## PIT, Gallus gallus

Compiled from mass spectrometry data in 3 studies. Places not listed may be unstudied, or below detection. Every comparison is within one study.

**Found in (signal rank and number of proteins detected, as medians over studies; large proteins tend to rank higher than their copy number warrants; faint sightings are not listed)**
* egg yolk [#13 of 58 (1 study)]
* breast muscle [#180 of 1300 (1 study)]

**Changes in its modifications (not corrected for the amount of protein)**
* S125 phosphorylation (Q98TD1): diapause (cold storage at 16 °C for about a week) vs fresh, in chicken embryos (blastoderm): 1.3× higher (n=3)
* S125 phosphorylation (Q98TD1): 4 h incubation at 37.8 °C vs diapause, in chicken embryos (blastoderm): 1.6× lower (n=3)
* S411 phosphorylation (Q98TD1): diapause (cold storage at 16 °C for about a week) vs fresh, in chicken embryos (blastoderm): 1.7× higher (n=3)
* S411 phosphorylation (Q98TD1): 4 h incubation at 37.8 °C vs diapause, in chicken embryos (blastoderm): 1.9× lower (n=3)